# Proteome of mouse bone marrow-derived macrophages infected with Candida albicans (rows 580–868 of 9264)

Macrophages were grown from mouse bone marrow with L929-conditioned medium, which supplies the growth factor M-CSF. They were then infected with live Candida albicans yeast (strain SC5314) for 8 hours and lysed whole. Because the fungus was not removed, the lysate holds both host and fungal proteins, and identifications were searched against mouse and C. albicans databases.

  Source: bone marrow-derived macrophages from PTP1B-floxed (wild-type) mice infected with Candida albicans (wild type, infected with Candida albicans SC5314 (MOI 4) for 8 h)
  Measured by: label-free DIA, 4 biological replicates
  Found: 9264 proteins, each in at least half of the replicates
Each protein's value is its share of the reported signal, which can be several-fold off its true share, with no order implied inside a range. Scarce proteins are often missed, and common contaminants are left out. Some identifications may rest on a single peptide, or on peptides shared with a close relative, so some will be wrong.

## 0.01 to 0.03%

| gene | protein | matched species |
| --- | --- | --- |
| Aars1 | Alanine--tRNA ligase, cytoplasmic | Mus musculus |
| Abcb6 | ATP-binding cassette sub-family B member 6 | Mus musculus |
| Abhd12 | Lysophosphatidylserine lipase ABHD12 | Mus musculus |
| Acaa1a | 3-ketoacyl-CoA thiolase A, peroxisomal | Mus musculus |
| Acaa2 | 3-ketoacyl-CoA thiolase, mitochondrial | Mus musculus |
| Acadl | Long-chain specific acyl-CoA dehydrogenase, mitochondrial | Mus musculus |
| Acat1 | Acetyl-CoA acetyltransferase, mitochondrial | Mus musculus |
| Acsl4 | Long-chain-fatty-acid--CoA ligase 4 | Mus musculus |
| Actr1a | Alpha-centractin | Mus musculus |
| Actr3b | Actin-related protein 3B | Mus musculus |
| ADE13 | Adenylosuccinate lyase | Candida albicans |
| Adh5 | Alcohol dehydrogenase class-3 | Mus musculus |
| ADK1 | Adenylate kinase | Candida albicans |
| ADO1 | Adenosine kinase | Candida albicans |
| Alcam | CD166 antigen | Mus musculus |
| Aldoc | Fructose-bisphosphate aldolase C | Mus musculus |
| Alox5ap | Arachidonate 5-lipoxygenase-activating protein | Mus musculus |
| Ankfy1 | Rabankyrin-5 | Mus musculus |
| Ap2a2 | AP-2 complex subunit alpha-2 | Mus musculus |
| Ap2b1 | AP-2 complex subunit beta | Mus musculus |
| Ap2m1 | AP-2 complex subunit mu | Mus musculus |
| Ap3b1 | AP-3 complex subunit beta-1 | Mus musculus |
| Ap3d1 | AP-3 complex subunit delta-1 | Mus musculus |
| APE2 | Aminopeptidase 2 | Candida albicans |
| Apobr | Apolipoprotein B receptor | Mus musculus |
| Aprt | Adenine phosphoribosyltransferase | Mus musculus |
| Arcn1 | Coatomer subunit delta | Mus musculus |
| ARF2 | ADP-ribosylation factor | Candida albicans |
| Arhgap25 | Rho GTPase-activating protein 25 | Mus musculus |
| Arl8a | ADP-ribosylation factor-like protein 8A | Mus musculus |
| ASN1 | Asparagine synthase (Glutamine-hydrolyzing) 2 | Candida albicans |
| Atp1b3 | Sodium/potassium-transporting ATPase subunit beta-3 | Mus musculus |
| Atp2b1 | Plasma membrane calcium-transporting ATPase 1 | Mus musculus |
| ATP3 | ATP synthase subunit gamma | Candida albicans |
| Atp5f1c | ATP synthase F(1) complex subunit gamma, mitochondrial | Mus musculus |
| Atp5pd | ATP synthase peripheral stalk subunit d, mitochondrial | Mus musculus |
| Atp5po | ATP synthase peripheral stalk subunit OSCP, mitochondrial | Mus musculus |
| Atp6v0a1 | V-type proton ATPase 116 kDa subunit a 1 | Mus musculus |
| Atp6v1g1 | V-type proton ATPase subunit G 1 | Mus musculus |
| ATP7 | ATP synthase subunit d, mitochondrial | Candida albicans |
| CAALFM_CR08480CA | Small ribosomal subunit protein uS14 | Candida albicans |
| Capns1 | Calpain small subunit 1 | Mus musculus |
| CAR2 | Ornithine aminotransferase | Candida albicans |
| CAT1 | Peroxisomal catalase | Candida albicans |
| Cd36 | Platelet glycoprotein 4 | Mus musculus |
| Cd44 | CD44 antigen | Mus musculus |
| CDC60 | leucine--tRNA ligase | Candida albicans |
| Cept1 | Choline/ethanolaminephosphotransferase 1 | Mus musculus |
| CHC1 | Clathrin heavy chain | Candida albicans |
| Clic4 | Chloride intracellular channel protein 4 | Mus musculus |
| Clta | Clathrin light chain A | Mus musculus |
| Coa7 | Cytochrome c oxidase assembly factor 7 | Mus musculus |
| COF1 | Cofilin | Candida albicans |
| Coro1b | Coronin-1B | Mus musculus |
| COX2 | Cytochrome c oxidase subunit 2 | Candida albicans |
| COX4 | Cytochrome c oxidase subunit IV | Candida albicans |
| Cox4i1 | Cytochrome c oxidase subunit 4 isoform 1, mitochondrial | Mus musculus |
| COX5 | Cytochrome c oxidase subunit Va | Candida albicans |
| Crip1 | Cysteine-rich protein 1 | Mus musculus |
| Cse1l | Exportin-2 | Mus musculus |
| CTR1 | Copper transport protein CTR1 | Candida albicans |
| Ctsa | Lysosomal protective protein | Mus musculus |
| Cybb | NADPH oxidase 2 | Mus musculus |
| CYC1 | Cytochrome c | Candida albicans |
| Dbi | Acyl-CoA-binding protein | Mus musculus |
| Dbnl | Drebrin-like protein | Mus musculus |
| Dctn1 | Dynactin subunit 1 | Mus musculus |
| Ddost | Dolichyl-diphosphooligosaccharide--protein glycosyltransferase 48 kDa subunit | Mus musculus |
| Ddx21 | Nucleolar RNA helicase 2 | Mus musculus |
| DED81 | asparagine--tRNA ligase | Candida albicans |
| Dhx9 | ATP-dependent RNA helicase A | Mus musculus |
| Diaph1 | Protein diaphanous homolog 1 | Mus musculus |
| Dld | Dihydrolipoyl dehydrogenase, mitochondrial | Mus musculus |
| Dnajc13 | D4DnaJ heat shock protein family (Hsp40) member C13 | Mus musculus |
| Dock8 | Dedicator of cytokinesis protein 8 | Mus musculus |
| Dpp3 | Dipeptidyl peptidase 3 | Mus musculus |
| Dync1i2 | Cytoplasmic dynein 1 intermediate chain 2 | Mus musculus |
| EGD1 | Nascent polypeptide-associated complex subunit beta | Candida albicans |
| Ehd3 | EH domain-containing protein 3 | Mus musculus |
| Eif2s1 | Eukaryotic translation initiation factor 2 subunit 1 | Mus musculus |
| Eif2s3y | Eukaryotic translation initiation factor 2 subunit 3, Y-linked | Mus musculus |
| Eif3c | Eukaryotic translation initiation factor 3 subunit C | Mus musculus |
| Eif3e | Eukaryotic translation initiation factor 3 subunit E | Mus musculus |
| Eif3l | Eukaryotic translation initiation factor 3 subunit L | Mus musculus |
| Elmo1 | Engulfment and cell motility protein 1 | Mus musculus |
| Etfb | Electron transfer flavoprotein subunit beta | Mus musculus |
| Evl | Ena/VASP-like protein | Mus musculus |
| FAA4 | Long-chain fatty acid-CoA ligase | Candida albicans |
| FDH3 | S-(hydroxymethyl)glutathione dehydrogenase | Candida albicans |
| Fh | Fumarate hydratase, mitochondrial | Mus musculus |
| Flii | Protein flightless-1 homolog | Mus musculus |
| Fmnl1 | Formin-like protein 1 | Mus musculus |
| G3bp1 | Ras GTPase-activating protein-binding protein 1 | Mus musculus |
| Gars1 | Glycine--tRNA ligase | Mus musculus |
| GFA1 | Glutamine--fructose-6-phosphate aminotransferase [isomerizing] | Candida albicans |
| Glb1 | Beta-galactosidase | Mus musculus |
| GLK1 | Phosphotransferase | Candida albicans |
| GLR1 | Glutathione reductase | Candida albicans |
| Gns | N-acetylglucosamine-6-sulfatase | Mus musculus |
| GRP2 | Putative NADPH-dependent methylglyoxal reductase GRP2 | Candida albicans |
| Gstm2 | Glutathione S-transferase Mu 2 | Mus musculus |
| GUS1 | glutamate--tRNA ligase | Candida albicans |
| Gvin1 | Interferon-induced very large GTPase 1 | Mus musculus |
| H1-1 | Histone H1.1 | Mus musculus |
| H2-K1 | H-2 class I histocompatibility antigen, K-B alpha chain | Mus musculus |
| Hdlbp | Vigilin | Mus musculus |
| HGT7 | Hgt7p | Candida albicans |
| Hip1 | Huntingtin-interacting protein 1 | Mus musculus |
| Hnrnpab | Heterogeneous nuclear ribonucleoprotein A/B | Mus musculus |
| Hnrnpc | Heterogeneous nuclear ribonucleoproteins C1/C2 | Mus musculus |
| Hnrnpd | Heterogeneous nuclear ribonucleoprotein D0 | Mus musculus |
| Hnrnpf | Heterogeneous nuclear ribonucleoprotein F | Mus musculus |
| Hprt1 | Hypoxanthine-guanine phosphoribosyltransferase | Mus musculus |
| HSP104 | Chaperone ATPase | Candida albicans |
| Hspa1l | Heat shock 70 kDa protein 1-like | Mus musculus |
| HTA2 | Histone H2A.2 | Candida albicans |
| Iars1 | Isoleucine--tRNA ligase, cytoplasmic | Mus musculus |
| Idh2 | Isocitrate dehydrogenase [NADP], mitochondrial | Mus musculus |
| Ifi211 | Interferon-activable protein 211 | Mus musculus |
| Ifi44 | Interferon-induced protein 44 | Mus musculus |
| Ifitm3 | Interferon-induced transmembrane protein 3 | Mus musculus |
| Igf2r | Cation-independent mannose-6-phosphate receptor | Mus musculus |
| ILS1 | isoleucine--tRNA ligase | Candida albicans |
| IMH3 | Inosine-5'-monophosphate dehydrogenase | Candida albicans |
| Immt | MICOS complex subunit Mic60 | Mus musculus |
| Inpp5d | Phosphatidylinositol 3,4,5-trisphosphate 5-phosphatase 1 | Mus musculus |
| Iqgap2 | Ras GTPase-activating-like protein IQGAP2 | Mus musculus |
| Itgb1 | Integrin beta-1 | Mus musculus |
| Kctd12 | BTB/POZ domain-containing protein KCTD12 | Mus musculus |
| Khsrp | Far upstream element-binding protein 2 | Mus musculus |
| Kif5b | Kinesin-1 heavy chain | Mus musculus |
| KRS1 | Lysine--tRNA ligase | Candida albicans |
| LAT1 | Acetyltransferase component of pyruvate dehydrogenase complex | Candida albicans |
| Lgals3bp | Galectin-3-binding protein | Mus musculus |
| Lipa | Lysosomal acid lipase/cholesteryl ester hydrolase | Mus musculus |
| Lmnb1 | Lamin-B1 | Mus musculus |
| Lpxn | Leupaxin | Mus musculus |
| Lrpprc | Leucine-rich PPR motif-containing protein, mitochondrial | Mus musculus |
| Lrrc59 | Leucine-rich repeat-containing protein 59 | Mus musculus |
| Lta4h | Leukotriene A-4 hydrolase | Mus musculus |
| Macroh2a1 | Core histone macro-H2A.1 | Mus musculus |
| Man2b1 | Lysosomal alpha-mannosidase | Mus musculus |
| Map2k1 | Dual specificity mitogen-activated protein kinase kinase 1 | Mus musculus |
| Map4 | Microtubule-associated protein 4 | Mus musculus |
| Mapk1 | Mitogen-activated protein kinase 1 | Mus musculus |
| Mapk3 | Mitogen-activated protein kinase 3 | Mus musculus |
| Marcks | Myristoylated alanine-rich C-kinase substrate | Mus musculus |
| Mat2a | S-adenosylmethionine synthase isoform type-2 | Mus musculus |
| MCR1 | NADH-cytochrome b5 reductase 2 | Candida albicans |
| Mif | Macrophage migration inhibitory factor | Mus musculus |
| MNT1 | Glycolipid 2-alpha-mannosyltransferase 1 | Candida albicans |
| Mpp1 | 55 kDa erythrocyte membrane protein | Mus musculus |
| Mtco2 | Cytochrome c oxidase subunit 2 | Mus musculus |
| Mybbp1a | Myb-binding protein 1A | Mus musculus |
| Myo1g | Unconventional myosin-Ig | Mus musculus |
| Myo5a | Unconventional myosin-Va | Mus musculus |
| Naglu | Naglu | Mus musculus |
| Nap1l1 | Nucleosome assembly protein 1-like 1 | Mus musculus |
| Napa | Alpha-soluble NSF attachment protein | Mus musculus |
| Nars1 | Asparagine--tRNA ligase, cytoplasmic | Mus musculus |
| Ncf2 | Neutrophil cytosol factor 2 | Mus musculus |
| Ncf4 | Neutrophil cytosol factor 4 | Mus musculus |
| NHP6 | Non-histone chromosomal protein 6 | Candida albicans |
| Nme1 | Nucleoside diphosphate kinase A | Mus musculus |
| Nono | Non-POU domain-containing octamer-binding protein | Mus musculus |
| Npepps | Puromycin-sensitive aminopeptidase | Mus musculus |
| Ogdh | 2-oxoglutarate dehydrogenase complex component E1 | Mus musculus |
| orf19.10025 | Importin N-terminal domain-containing protein | Candida albicans |
| orf19.11280 | Reticulon-like protein | Candida albicans |
| orf19.12097 | Nucleoporin | Candida albicans |
| orf19.13993 | proline--tRNA ligase | Candida albicans |
| orf19.9241 | Coatomer subunit alpha | Candida albicans |
| Pafah1b1 | Platelet-activating factor acetylhydrolase IB subunit beta | Mus musculus |
| Paics | Bifunctional phosphoribosylaminoimidazole carboxylase/phosphoribosylaminoimidazole succinocarboxamide synthetase | Mus musculus |
| Pak2 | Serine/threonine-protein kinase PAK 2 | Mus musculus |
| Pdlim5 | PDZ and LIM domain protein 5 | Mus musculus |
| Pepd | Xaa-Pro dipeptidase | Mus musculus |
| PFK2 | ATP-dependent 6-phosphofructokinase | Candida albicans |
| Pfkl | ATP-dependent 6-phosphofructokinase, liver type | Mus musculus |
| Pfkp | ATP-dependent 6-phosphofructokinase, platelet type | Mus musculus |
| Phb1 | Prohibitin 1 | Mus musculus |
| Phb2 | Prohibitin-2 | Mus musculus |
| Picalm | Phosphatidylinositol-binding clathrin assembly protein | Mus musculus |
| Plcg2 | 1-phosphatidylinositol 4,5-bisphosphate phosphodiesterase gamma-2 | Mus musculus |
| Plek | Pleckstrin | Mus musculus |
| Pls3 | Plastin-3 | Mus musculus |
| Plxnb2 | Plexin-B2 | Mus musculus |
| PMM1 | Phosphomannomutase | Candida albicans |
| Ppp2cb | Serine/threonine-protein phosphatase 2A catalytic subunit beta isoform | Mus musculus |
| Prdx4 | Peroxiredoxin-4 | Mus musculus |
| Prdx6 | Peroxiredoxin-6 | Mus musculus |
| Prep | Prolyl endopeptidase | Mus musculus |
| Prkar1a | cAMP-dependent protein kinase type I-alpha regulatory subunit | Mus musculus |
| Prkcd | Protein kinase C delta type | Mus musculus |
| Prpf8 | Pre-mRNA-processing-splicing factor 8 | Mus musculus |
| Psma4 | Proteasome subunit alpha type-4 | Mus musculus |
| Psma6 | Proteasome subunit alpha type-6 | Mus musculus |
| Psmb1 | Proteasome subunit beta type-1 | Mus musculus |
| Psmb8 | Proteasome subunit beta type-8 | Mus musculus |
| Psmc3 | 26S proteasome regulatory subunit 6A | Mus musculus |
| Psmc6 | 26S proteasome regulatory subunit 10B | Mus musculus |
| Psmd1 | 26S proteasome non-ATPase regulatory subunit 1 | Mus musculus |
| Psmd11 | 26S proteasome non-ATPase regulatory subunit 11 | Mus musculus |
| Psmd12 | 26S proteasome non-ATPase regulatory subunit 12 | Mus musculus |
| Psmd13 | 26S proteasome non-ATPase regulatory subunit 13 | Mus musculus |
| Psmd3 | 26S proteasome non-ATPase regulatory subunit 3 | Mus musculus |
| PST3 | NAD(P)H quinone oxidoreductase PST3 | Candida albicans |
| Ptk2b | Protein-tyrosine kinase 2-beta | Mus musculus |
| Pycard | Apoptosis-associated speck-like protein containing a CARD | Mus musculus |
| Qars1 | Glutamine--tRNA ligase | Mus musculus |
| Rab2a | Ras-related protein Rab-2A | Mus musculus |
| Rab5c | Ras-related protein Rab-5C | Mus musculus |
| Rac2 | Ras-related C3 botulinum toxin substrate 2 | Mus musculus |
| RAD50 | MRX complex DNA-binding subunit | Candida albicans |
| Ranbp1 | Ran-specific GTPase-activating protein | Mus musculus |
| Rars1 | Arginine--tRNA ligase, cytoplasmic | Mus musculus |
| RDI1 | Rho GDP-dissociation inhibitor | Candida albicans |
| Renbp | N-acylglucosamine 2-epimerase | Mus musculus |
| Rhoa | Transforming protein RhoA | Mus musculus |
| Rpl15 | Large ribosomal subunit protein eL15 | Mus musculus |
| RPL17B | Large ribosomal subunit protein uL22 | Candida albicans |
| Rpl18 | Large ribosomal subunit protein eL18 | Mus musculus |
| Rpl19 | Large ribosomal subunit protein eL19 | Mus musculus |
| RPL22B | Large ribosomal subunit protein eL22 | Candida albicans |
| Rpl24 | Large ribosomal subunit protein eL24 | Mus musculus |
| Rpl27a | Large ribosomal subunit protein uL15 | Mus musculus |
| Rpl28 | Large ribosomal subunit protein eL28 | Mus musculus |
| Rpl31 | Large ribosomal subunit protein eL31 | Mus musculus |
| Rpl35 | Large ribosomal subunit protein uL29 | Mus musculus |
| Rpl35a | Large ribosomal subunit protein eL33 | Mus musculus |
| Rpl36 | Large ribosomal subunit protein eL36 | Mus musculus |
| RPL38 | Large ribosomal subunit protein eL38 | Candida albicans |
| Rpl9 | Large ribosomal subunit protein uL6 | Mus musculus |
| Rps20 | Small ribosomal subunit protein uS10 | Mus musculus |
| Rps21 | Small ribosomal subunit protein eS21 | Mus musculus |
| RPS21B | Small ribosomal subunit protein eS21 | Candida albicans |
| Rps23 | Small ribosomal subunit protein uS12 | Mus musculus |
| Rps26 | Small ribosomal subunit protein eS26 | Mus musculus |
| RPS26A | Small ribosomal subunit protein eS26 | Candida albicans |
| RPS27 | Small ribosomal subunit protein eS27 | Candida albicans |
| Rps28 | Small ribosomal subunit protein eS28 | Mus musculus |
| Rps6ka3 | Ribosomal protein S6 kinase alpha-3 | Mus musculus |
| Sars1 | Serine--tRNA ligase, cytoplasmic | Mus musculus |
| SBP1 | Sbp1p | Candida albicans |
| Scp2 | Sterol carrier protein 2 | Mus musculus |
| Sec31a | Protein transport protein Sec31A | Mus musculus |
| Septin2 | Septin-2 | Mus musculus |
| SER33 | phosphoglycerate dehydrogenase | Candida albicans |
| SES1 | Serine--tRNA ligase, cytoplasmic | Candida albicans |
| Sf3b3 | Splicing factor 3B subunit 3 | Mus musculus |
| Slc25a11 | Mitochondrial 2-oxoglutarate/malate carrier protein | Mus musculus |
| Slc25a24 | Mitochondrial adenyl nucleotide antiporter SLC25A24 | Mus musculus |
| Slc25a4 | ADP/ATP translocase 1 | Mus musculus |
| Snrnp200 | U5 small nuclear ribonucleoprotein 200 kDa helicase | Mus musculus |
| Sptan1 | Spectrin alpha chain, non-erythrocytic 1 | Mus musculus |
| Sptbn1 | Spectrin beta chain, non-erythrocytic 1 | Mus musculus |
| Srsf1 | Serine/arginine-rich splicing factor 1 | Mus musculus |
| Srsf3 | Serine/arginine-rich splicing factor 3 | Mus musculus |
| SSZ1 | Ssz1p | Candida albicans |
| Stat1 | Signal transducer and activator of transcription 1 | Mus musculus |
| STI1 | Hsp90 cochaperone | Candida albicans |
| STM1 | Ribosome-associated protein STM1 | Candida albicans |
| Syncrip | Heterogeneous nuclear ribonucleoprotein Q | Mus musculus |
| TFP1 | V-type proton ATPase catalytic subunit A | Candida albicans |
| TMA19 | Translationally-controlled tumor protein homolog | Candida albicans |
| Tmpo | Lamina-associated polypeptide 2, isoforms beta/delta/epsilon/gamma | Mus musculus |
| Tpd52 | Tumor protein D52 | Mus musculus |
| TPM2 | Tropomyosin | Candida albicans |
| Tpp2 | Tripeptidyl-peptidase 2 | Mus musculus |
| Trim28 | Transcription intermediary factor 1-beta | Mus musculus |
| TRR1 | Thioredoxin reductase | Candida albicans |
| Tufm | Elongation factor Tu, mitochondrial | Mus musculus |
| Ube2n | Ubiquitin-conjugating enzyme E2 N | Mus musculus |
| UBI3 | Ubiquitin-ribosomal protein eS31 fusion protein | Candida albicans |
| Ubr4 | E3 ubiquitin-protein ligase UBR4 | Mus musculus |
| UGP1 | UTP--glucose-1-phosphate uridylyltransferase | Candida albicans |
| Uso1 | General vesicular transport factor p115 | Mus musculus |
| Usp14 | Ubiquitin carboxyl-terminal hydrolase 14 | Mus musculus |
| Usp9x | Ubiquitin carboxyl-terminal hydrolase 9X | Mus musculus |
| Vars1 | Valine--tRNA ligase | Mus musculus |
| Vav1 | Proto-oncogene vav | Mus musculus |
| Vcl | Vinculin | Mus musculus |
| Vdac3 | Non-selective voltage-gated ion channel VDAC3 | Mus musculus |
| VMA2 | V-type proton ATPase subunit B | Candida albicans |
| Vps26a | Vacuolar protein sorting-associated protein 26A | Mus musculus |
| Vps29 | Vacuolar protein sorting-associated protein 29 | Mus musculus |
| YBN5 | Obg-like ATPase 1 | Candida albicans |
| YHB1 | Flavohemoprotein | Candida albicans |
| YPT31 | Rab family GTPase | Candida albicans |